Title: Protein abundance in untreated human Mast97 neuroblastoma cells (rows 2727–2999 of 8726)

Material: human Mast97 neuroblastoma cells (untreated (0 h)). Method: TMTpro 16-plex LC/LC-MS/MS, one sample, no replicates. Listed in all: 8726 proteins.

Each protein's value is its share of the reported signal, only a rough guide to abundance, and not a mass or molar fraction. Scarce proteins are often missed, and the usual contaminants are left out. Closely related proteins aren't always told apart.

2727. GTF2E2 (Transcription initiation factor IIE subunit beta); 49 ppm
2728. HACD3 (Very-long-chain (3R)-3-hydroxyacyl-CoA dehydratase 3); 49 ppm
2729. ASL (Argininosuccinate lyase); 49 ppm
2730. CERS2 (Ceramide synthase 2); 49 ppm
2731. MCMBP (Mini-chromosome maintenance complex-binding protein); 49 ppm
2732. MTDH (Protein LYRIC); 49 ppm
2733. SHOC2 (Leucine-rich repeat protein SHOC-2); 49 ppm
2734. ITGAV (Integrin alpha-V); 49 ppm
2735. SMAP (Small acidic protein); 49 ppm
2736. NRCAM (Neuronal cell adhesion molecule); 49 ppm
2737. NCAM2 (Neural cell adhesion molecule 2); 49 ppm
2738. GOLGA5 (Golgin subfamily A member 5); 49 ppm
2739. FUNDC2 (FUN14 domain-containing protein 2); 49 ppm
2740. ARL8A (ADP-ribosylation factor-like protein 8A); 49 ppm
2741. PRKRA (Interferon-inducible double-stranded RNA-dependent protein kinase activator A); 49 ppm
2742. WDR81 (WD repeat-containing protein 81); 48 ppm
2743. NELFE (Negative elongation factor E); 48 ppm
2744. LRBA (Lipopolysaccharide-responsive and beige-like anchor protein); 48 ppm
2745. CCNL1 (Cyclin-L1); 48 ppm
2746. EGFLAM (Pikachurin); 48 ppm
2747. NF1 (Neurofibromin); 48 ppm
2748. RAD54L2 (Helicase ARIP4); 48 ppm
2749. ZCCHC3 (Zinc finger CCHC domain-containing protein 3); 48 ppm
2750. COQ9 (Ubiquinone biosynthesis protein COQ9, mitochondrial); 48 ppm
2751. EML1 (Echinoderm microtubule-associated protein-like 1); 48 ppm
2752. DIS3L2 (DIS3-like exonuclease 2); 48 ppm
2753. HINT2 (Adenosine 5'-monophosphoramidase HINT2); 48 ppm
2754. MRPS30 (Large ribosomal subunit protein mL65); 48 ppm
2755. BID (BH3-interacting domain death agonist); 48 ppm
2756. DCUN1D1 (DCN1-like protein 1); 48 ppm
2757. REPS1 (RalBP1-associated Eps domain-containing protein 1); 48 ppm
2758. SNRPC (U1 small nuclear ribonucleoprotein C); 48 ppm
2759. ZMYND8 (MYND-type zinc finger-containing chromatin reader ZMYND8); 48 ppm
2760. MED18 (Mediator of RNA polymerase II transcription subunit 18); 48 ppm
2761. DKFZp779O048 (Uncharacterized protein DKFZp779O048); 48 ppm
2762. SIN3A (Paired amphipathic helix protein Sin3a); 48 ppm
2763. TACO1 (Translational activator of cytochrome c oxidase 1); 48 ppm
2764. PHLDB1 (Pleckstrin homology-like domain family B member 1); 48 ppm
2765. PRCC (Proline-rich protein PRCC); 48 ppm
2766. ME1 (NADP-dependent malic enzyme); 48 ppm
2767. PITRM1 (Presequence protease, mitochondrial); 48 ppm
2768. VPS13C (Intermembrane lipid transfer protein VPS13C); 48 ppm
2769. SSNA1 (Microtubule nucleation factor SSNA1); 48 ppm
2770. SFT2D2 (Vesicle transport protein SFT2B); 48 ppm
2771. PURB (Transcriptional regulator protein Pur-beta); 48 ppm
2772. TBC1D23 (TBC1 domain family member 23); 48 ppm
2773. RRM2 (Ribonucleoside-diphosphate reductase subunit M2); 48 ppm
2774. GRK3 (G protein-coupled receptor kinase 3); 47 ppm
2775. RBM42 (RNA-binding protein 42); 47 ppm
2776. PDLIM3 (PDZ and LIM domain protein 3); 47 ppm
2777. CHD7 (Chromodomain-helicase-DNA-binding protein 7); 47 ppm
2778. MTMR9 (Myotubularin-related protein 9); 47 ppm
2779. PSD3 (PH and SEC7 domain-containing protein 3); 47 ppm
2780. DNAJC17 (DnaJ homolog subfamily C member 17); 47 ppm
2781. STAT1 (Signal transducer and activator of transcription 1-alpha/beta); 47 ppm
2782. MRPS2 (Small ribosomal subunit protein uS2m); 47 ppm
2783. NUP37 (Nucleoporin Nup37); 47 ppm
2784. SCAMP2 (Secretory carrier-associated membrane protein 2); 47 ppm
2785. SUN1 (SUN domain-containing protein 1); 47 ppm
2786. PMM2 (Phosphomannomutase 2); 47 ppm
2787. CDKN2AIP (CDKN2A-interacting protein); 47 ppm
2788. SEPTIN3 (Neuronal-specific septin-3); 47 ppm
2789. NAA10 (N-alpha-acetyltransferase 10); 47 ppm
2790. CDKAL1 (Threonylcarbamoyladenosine tRNA methylthiotransferase); 47 ppm
2791. NIPSNAP2 (Protein NipSnap homolog 2); 47 ppm
2792. INTS7 (Integrator complex subunit 7); 47 ppm
2793. LAMC1 (Laminin subunit gamma-1); 47 ppm
2794. G3BP2 (Ras GTPase-activating protein-binding protein 2); 47 ppm
2795. CHMP1B (Charged multivesicular body protein 1b); 47 ppm
2796. USP16 (Ubiquitin carboxyl-terminal hydrolase 16); 47 ppm
2797. DDX51 (ATP-dependent RNA helicase DDX51); 47 ppm
2798. TBX2 (T-box transcription factor TBX2); 47 ppm
2799. TBC1D4 (TBC1 domain family member 4); 47 ppm
2800. MED17 (Mediator of RNA polymerase II transcription subunit 17); 47 ppm
2801. A0A0B4J203 (Receptor protein-tyrosine kinase); 47 ppm
2802. MPHOSPH6 (M-phase phosphoprotein 6); 47 ppm
2803. IKBIP (Inhibitor of nuclear factor kappa-B kinase-interacting protein); 47 ppm
2804. CENPB (Major centromere autoantigen B); 47 ppm
2805. LRSAM1 (E3 ubiquitin-protein ligase LRSAM1); 47 ppm
2806. USP47 (Ubiquitin carboxyl-terminal hydrolase 47); 47 ppm
2807. LARP1B (La-related protein 1B); 47 ppm
2808. Q6ZP26 (cDNA FLJ26672 fis, clone MPG03403, highly similar to Ligatin (Hepatocellular carcinoma-associated antigen 56)); 47 ppm
2809. SNAP91 (Clathrin coat assembly protein AP180); 47 ppm
2810. SMG1 (Serine/threonine-protein kinase SMG1); 47 ppm
2811. GTF3C4 (General transcription factor 3C polypeptide 4); 46 ppm
2812. LRP1 (Prolow-density lipoprotein receptor-related protein 1); 46 ppm
2813. B4E1J8 (cDNA FLJ56285, highly similar to ADP-ribosylation factor-like protein 8B); 46 ppm
2814. PTPA (Serine/threonine-protein phosphatase 2A activator); 46 ppm
2815. AP3D1 (AP-3 complex subunit delta-1); 46 ppm
2816. PIMREG (Protein PIMREG); 46 ppm
2817. PNMA2 (Paraneoplastic antigen Ma2); 46 ppm
2818. ACOT9 (Acyl-coenzyme A thioesterase 9, mitochondrial); 46 ppm
2819. WDR75 (WD repeat-containing protein 75); 46 ppm
2820. TH (Tyrosine 3-monooxygenase); 46 ppm
2821. BRD3 (Bromodomain-containing protein 3); 46 ppm
2822. MCRIP1 (Mapk-regulated corepressor-interacting protein 1); 46 ppm
2823. VPS52 (Vacuolar protein sorting-associated protein 52 homolog); 46 ppm
2824. GSN (Gelsolin); 46 ppm
2825. PLXNA1 (Plexin-A1); 46 ppm
2826. PPP6R3 (Serine/threonine-protein phosphatase 6 regulatory subunit 3); 46 ppm
2827. UTP20 (Small subunit processome component 20 homolog); 46 ppm
2828. VMA21 (Vacuolar ATPase assembly integral membrane protein VMA21); 46 ppm
2829. CLGN (Calmegin); 46 ppm
2830. REV1 (DNA repair protein REV1); 46 ppm
2831. FAM107B (Protein FAM107B); 46 ppm
2832. CHGA (Chromogranin-A); 46 ppm
2833. DKFZp434N101 (Phosphoinositide phospholipase C); 46 ppm
2834. ENO3 (Beta-enolase); 46 ppm
2835. WASHC5 (WASH complex subunit 5); 46 ppm
2836. PPP6C (Serine/threonine-protein phosphatase 6 catalytic subunit); 46 ppm
2837. DBT (Lipoamide acyltransferase component of branched-chain alpha-keto acid dehydrogenase complex, mitochondrial); 46 ppm
2838. RNPEP (Aminopeptidase B); 46 ppm
2839. CHORDC1 (Cysteine and histidine-rich domain-containing protein 1); 46 ppm
2840. TATDN1 (Deoxyribonuclease TATDN1); 46 ppm
2841. RCOR3 (REST corepressor 3); 46 ppm
2842. LZTFL1 (Leucine zipper transcription factor-like protein 1); 46 ppm
2843. COMMD5 (COMM domain-containing protein 5); 46 ppm
2844. SDHAF4 (Succinate dehydrogenase assembly factor 4, mitochondrial); 46 ppm
2845. SMU1 (WD40 repeat-containing protein SMU1); 46 ppm
2846. NSD2 (Histone-lysine N-methyltransferase NSD2); 46 ppm
2847. BPTF (Nucleosome-remodeling factor subunit BPTF); 46 ppm
2848. KIDINS220 (Kinase D-interacting substrate of 220 kDa); 46 ppm
2849. LNPK (Endoplasmic reticulum junction formation protein lunapark); 46 ppm
2850. GTF3C5 (General transcription factor 3C polypeptide 5); 46 ppm
2851. NIT1 (Deaminated glutathione amidase); 46 ppm
2852. ACAP2 (Arf-GAP with coiled-coil, ANK repeat and PH domain-containing protein 2); 46 ppm
2853. BEGAIN (Brain-enriched guanylate kinase-associated protein); 45 ppm
2854. VPS51 (Vacuolar protein sorting-associated protein 51 homolog); 45 ppm
2855. NOP58 (Nucleolar protein 58); 45 ppm
2856. LEMD2 (LEM domain-containing protein 2); 45 ppm
2857. SEC24B (Protein transport protein Sec24B); 45 ppm
2858. EHBP1 (EH domain-binding protein 1); 45 ppm
2859. B4DSU9 (cDNA FLJ58421, highly similar to Cleavage and polyadenylation specificity factor 6); 45 ppm
2860. TMX4 (Thioredoxin-related transmembrane protein 4); 45 ppm
2861. CBX1 (Chromobox protein homolog 1); 45 ppm
2862. GSTM2 (Glutathione S-transferase Mu 2); 45 ppm
2863. LRRC57 (Leucine-rich repeat-containing protein 57); 45 ppm
2864. KIF13B (Kinesin-like protein KIF13B); 45 ppm
2865. PTK6 (Protein-tyrosine kinase 6); 45 ppm
2866. PUS7 (Pseudouridylate synthase 7 homolog); 45 ppm
2867. KIN (DNA/RNA-binding protein KIN17); 45 ppm
2868. DOCK8-AS1 (Uncharacterized protein DOCK8-AS1); 45 ppm
2869. NEDD4L (E3 ubiquitin-protein ligase NEDD4-like); 45 ppm
2870. S100A6 (Protein S100-A6); 45 ppm
2871. CCNK (Cyclin-K); 45 ppm
2872. GABPB1 (GA-binding protein subunit beta-1); 45 ppm
2873. HS6ST2 (Heparan-sulfate 6-O-sulfotransferase 2); 45 ppm
2874. EDC3 (Enhancer of mRNA-decapping protein 3); 45 ppm
2875. KLC4 (Kinesin light chain 4); 45 ppm
2876. COG7 (Conserved oligomeric Golgi complex subunit 7); 45 ppm
2877. BAX (Apoptosis regulator BAX); 45 ppm
2878. NUF2 (Kinetochore protein Nuf2); 45 ppm
2879. CIAO2B (Cytosolic iron-sulfur assembly component 2B); 45 ppm
2880. SEH1L (Nucleoporin SEH1); 45 ppm
2881. NAE1 (NEDD8-activating enzyme E1 regulatory subunit); 45 ppm
2882. PSPH (Phosphoserine phosphatase); 45 ppm
2883. PITHD1 (PITH domain-containing protein 1); 45 ppm
2884. ACOX1 (Peroxisomal acyl-coenzyme A oxidase 1); 45 ppm
2885. RAB3GAP1 (Rab3 GTPase-activating protein catalytic subunit); 45 ppm
2886. MGAT2 (Alpha-1,6-mannosyl-glycoprotein 2-beta-N-acetylglucosaminyltransferase); 45 ppm
2887. GTF3C3 (General transcription factor 3C polypeptide 3); 45 ppm
2888. ACP2 (Lysosomal acid phosphatase); 45 ppm
2889. POU2F3 (POU domain, class 2, transcription factor 3); 45 ppm
2890. CIT (Citron Rho-interacting kinase); 45 ppm
2891. CTSA (Lysosomal protective protein); 45 ppm
2892. PAPSS1 (Bifunctional 3'-phosphoadenosine 5'-phosphosulfate synthase 1); 45 ppm
2893. TLE5 (TLE family member 5); 45 ppm
2894. PYCR1 (Pyrroline-5-carboxylate reductase 1, mitochondrial); 45 ppm
2895. POU2F1 (POU domain, class 2, transcription factor 1); 45 ppm
2896. SMARCD1 (SWI/SNF-related matrix-associated actin-dependent regulator of chromatin subfamily D member 1); 45 ppm
2897. KIF18A (Kinesin-like protein KIF18A); 45 ppm
2898. MRPS17 (Small ribosomal subunit protein uS17m); 45 ppm
2899. CCDC134 (Coiled-coil domain-containing protein 134); 45 ppm
2900. GRSF1 (G-rich sequence factor 1); 45 ppm
2901. PTPN9 (Tyrosine-protein phosphatase non-receptor type 9); 44 ppm
2902. PGP (Glycerol-3-phosphate phosphatase); 44 ppm
2903. MTMR2 (Phosphatidylinositol-3,5-bisphosphate 3-phosphatase MTMR2); 44 ppm
2904. MFN1 (Mitofusin-1); 44 ppm
2905. KIFBP (KIF-binding protein); 44 ppm
2906. PHF14 (PHD finger protein 14); 44 ppm
2907. AP3S1 (AP-3 complex subunit sigma-1); 44 ppm
2908. RANBP3 (Ran-binding protein 3); 44 ppm
2909. SNX3 (Sorting nexin-3); 44 ppm
2910. QRSL1 (Glutamyl-tRNA(Gln) amidotransferase subunit A, mitochondrial); 44 ppm
2911. ASCC3 (Activating signal cointegrator 1 complex subunit 3); 44 ppm
2912. ABRAXAS2 (BRISC complex subunit Abraxas 2); 44 ppm
2913. LZTS1 (Leucine zipper putative tumor suppressor 1); 44 ppm
2914. EGLN1 (Egl nine homolog 1); 44 ppm
2915. ZC2HC1A (Zinc finger C2HC domain-containing protein 1A); 44 ppm
2916. AAAS (Aladin); 44 ppm
2917. ATP5ME (ATP synthase F(0) complex subunit e, mitochondrial); 44 ppm
2918. SMARCD2 (SWI/SNF-related matrix-associated actin-dependent regulator of chromatin subfamily D member 2); 44 ppm
2919. PSMD10 (26S proteasome non-ATPase regulatory subunit 10); 44 ppm
2920. PREP (Prolyl endopeptidase); 44 ppm
2921. GNE (Bifunctional UDP-N-acetylglucosamine 2-epimerase/N-acetylmannosamine kinase); 44 ppm
2922. MON2 (Protein MON2 homolog); 44 ppm
2923. NACC1 (Nucleus accumbens-associated protein 1); 44 ppm
2924. GGCT (Gamma-glutamylcyclotransferase); 44 ppm
2925. TTC17 (Tetratricopeptide repeat protein 17); 44 ppm
2926. INPPL1 (Phosphatidylinositol 3,4,5-trisphosphate 5-phosphatase 2); 44 ppm
2927. NDUFV3 (NADH dehydrogenase [ubiquinone] flavoprotein 3, mitochondrial); 44 ppm
2928. RHOT2 (Mitochondrial Rho GTPase 2); 44 ppm
2929. NDUFA9 (NADH dehydrogenase [ubiquinone] 1 alpha subcomplex subunit 9, mitochondrial); 44 ppm
2930. SMC6 (Structural maintenance of chromosomes protein 6); 44 ppm
2931. MAP3K3 (Mitogen-activated protein kinase kinase kinase 3); 44 ppm
2932. TMTC4 (Protein O-mannosyl-transferase TMTC4); 44 ppm
2933. MTPN (Myotrophin); 44 ppm
2934. C1orf198 (Uncharacterized protein C1orf198); 44 ppm
2935. CYB5B (Cytochrome b5 type B); 44 ppm
2936. PCDHB9 (Protocadherin beta-9); 44 ppm
2937. DNAJC2 (DnaJ homolog subfamily C member 2); 44 ppm
2938. SMARCB1 (SWI/SNF-related matrix-associated actin-dependent regulator of chromatin subfamily B member 1); 44 ppm
2939. SATB2 (DNA-binding protein SATB2); 44 ppm
2940. GDAP1 (Ganglioside-induced differentiation-associated protein 1); 44 ppm
2941. MAPKAPK2 (MAP kinase-activated protein kinase 2); 44 ppm
2942. CPE (Carboxypeptidase E); 44 ppm
2943. UBE2K (Ubiquitin-conjugating enzyme E2 K); 44 ppm
2944. ILVBL (2-hydroxyacyl-CoA lyase 2); 44 ppm
2945. TXNL1 (Thioredoxin-like protein 1); 44 ppm
2946. SLC25A19 (Mitochondrial thiamine pyrophosphate carrier); 44 ppm
2947. FRG1 (Protein FRG1); 44 ppm
2948. UBE4A (Ubiquitin conjugation factor E4 A); 44 ppm
2949. NCOA7 (Nuclear receptor coactivator 7); 43 ppm
2950. UBR7 (Putative E3 ubiquitin-protein ligase UBR7); 43 ppm
2951. PRR12 (Proline-rich protein 12); 43 ppm
2952. PLK1 (Serine/threonine-protein kinase PLK1); 43 ppm
2953. IQSEC1 (IQ motif and SEC7 domain-containing protein 1); 43 ppm
2954. LYAR (Cell growth-regulating nucleolar protein); 43 ppm
2955. NIPSNAP1 (Protein NipSnap homolog 1); 43 ppm
2956. TAOK2 (Serine/threonine-protein kinase TAO2); 43 ppm
2957. ARHGAP21 (Rho GTPase-activating protein 21); 43 ppm
2958. NDUFAF2 (NADH dehydrogenase [ubiquinone] 1 alpha subcomplex assembly factor 2); 43 ppm
2959. SLC39A10 (Zinc transporter ZIP10); 43 ppm
2960. AVL9 (Late secretory pathway protein AVL9 homolog); 43 ppm
2961. SMC5 (Structural maintenance of chromosomes protein 5); 43 ppm
2962. LGALS3BP (Galectin-3-binding protein); 43 ppm
2963. NELFCD (Negative elongation factor C/D); 43 ppm
2964. QDPR (Dihydropteridine reductase); 43 ppm
2965. AAGAB (Alpha- and gamma-adaptin-binding protein p34); 43 ppm
2966. TTC27 (Tetratricopeptide repeat protein 27); 43 ppm
2967. PNPO (Pyridoxine-5'-phosphate oxidase); 43 ppm
2968. PNO1 (RNA-binding protein PNO1); 43 ppm
2969. NSUN5 (28S rRNA (cytosine-C(5))-methyltransferase); 43 ppm
2970. HP1BP3 (Heterochromatin protein 1-binding protein 3); 43 ppm
2971. POLR3B (DNA-directed RNA polymerase III subunit RPC2); 43 ppm
2972. STX18 (Syntaxin-18); 43 ppm
2973. AK3 (GTP:AMP phosphotransferase AK3, mitochondrial); 43 ppm
2974. ZZEF1 (Zinc finger ZZ-type and EF-hand domain-containing protein 1); 43 ppm
2975. SRGAP3 (SLIT-ROBO Rho GTPase-activating protein 3); 43 ppm
2976. PEF1 (Peflin); 43 ppm
2977. NCOR2 (Nuclear receptor corepressor 2); 43 ppm
2978. GGT7 (Glutathione hydrolase 7); 43 ppm
2979. HECTD3 (E3 ubiquitin-protein ligase HECTD3); 43 ppm
2980. PCCA (Propionyl-CoA carboxylase alpha chain, mitochondrial); 43 ppm
2981. RETSAT (All-trans-retinol 13,14-reductase); 43 ppm
2982. KDM1B (Lysine-specific histone demethylase 2); 43 ppm
2983. CWC27 (Spliceosome-associated protein CWC27 homolog); 43 ppm
2984. LTN1 (E3 ubiquitin-protein ligase listerin); 43 ppm
2985. FOXRED1 (FAD-dependent oxidoreductase domain-containing protein 1); 43 ppm
2986. EEF1E1 (Eukaryotic translation elongation factor 1 epsilon-1); 43 ppm
2987. OS9 (Protein OS-9); 43 ppm
2988. EP400 (E1A-binding protein p400); 43 ppm
2989. MRPL11 (Large ribosomal subunit protein uL11m); 43 ppm
2990. VAMP7 (Vesicle-associated membrane protein 7); 43 ppm
2991. ZNF714 (Zinc finger protein 714); 43 ppm
2992. LLGL1 (Lethal(2) giant larvae protein homolog 1); 43 ppm
2993. FKBP15 (FK506-binding protein 15); 42 ppm
2994. ARHGAP26 (Rho GTPase-activating protein 26); 42 ppm
2995. SMARCD3 (SWI/SNF-related matrix-associated actin-dependent regulator of chromatin subfamily D member 3); 42 ppm
2996. PTEN (Phosphatidylinositol 3,4,5-trisphosphate 3-phosphatase and dual-specificity protein phosphatase PTEN); 42 ppm
2997. ERI1 (3'-5' exoribonuclease 1); 42 ppm
2998. KMT2A (Histone-lysine N-methyltransferase 2A); 42 ppm
2999. SAPCD2 (Suppressor APC domain-containing protein 2); 42 ppm